# CD9 (CD9 antigen) in Sus scrofa

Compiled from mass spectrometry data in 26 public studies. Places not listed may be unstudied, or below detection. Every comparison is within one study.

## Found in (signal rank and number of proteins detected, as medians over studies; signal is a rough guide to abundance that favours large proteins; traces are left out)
- lung | rank 35 of 4600 (1 study)
- caudate nucleus | rank 120 of 5100 (1 study)
- articular cartilage | rank 76 of 520 (1 study)
- pancreatic ductal organoids | rank 440 of 8300 (1 study)
- artery | rank 260 of 2100 (1 study)
- glomerulus | rank 360 of 1400 (1 study)
- lung | rank 640 of 4200 (2 studies, 180 to 1100)
- cerebral cortex | rank 720 of 4600 (1 study)
- ileum | rank 700 of 3300 (1 study)
- jejunum | rank 800 of 3500 (1 study)
- sperm | rank 540 of 1500 (2 studies, 370 to 700)
- lung lower lobe | rank 880 of 3200 (1 study)
- sperm | rank 660 of 1700 (1 study)
- pancreas | rank 1500 of 6900 (1 study)
- fermented sausage (Sus scrofa with Lactococcus lactis) | rank 790 of 1900 (1 study)
- skeletal muscle | rank 510 of 780 (1 study)
- lung upper lobe | rank 1100 of 2900 (1 study)
- stomach fundus | rank 1200 of 2400 (1 study)
- vocal fold | rank 1000 of 1600 (1 study)
- longissimus dorsi muscle | rank 1800 of 5100 (1 study)
- kidney | rank 1600 of 3300 (1 study)
- proximal colon | rank 1600 of 3500 (1 study)
- distal colon | rank 1700 of 3200 (1 study)
- adenohypophysis | rank 1500 of 2600 (1 study)
- endometrium | rank 2600 of 5100 (1 study)
- liver | rank 2800 of 5600 (1 study)
- heart left ventricle | rank 2300 of 3500 (1 study)

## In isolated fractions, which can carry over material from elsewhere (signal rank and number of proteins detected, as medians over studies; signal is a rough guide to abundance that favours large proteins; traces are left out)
- gastric parietal cells, tubulovesicles | rank 170 of 2400 (1 study)
- gastric parietal cells, stimulation-associated vesicles | rank 180 of 2400 (1 study)
- seminal plasma, extracellular vesicles | rank 150 of 1200 (1 study)
- artery, decellularized extracellular matrix | rank 550 of 2400 (1 study)

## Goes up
- backfat of Ningxiang barrow pigs | 360 days vs 60 days of age | 4.2-fold (n=3)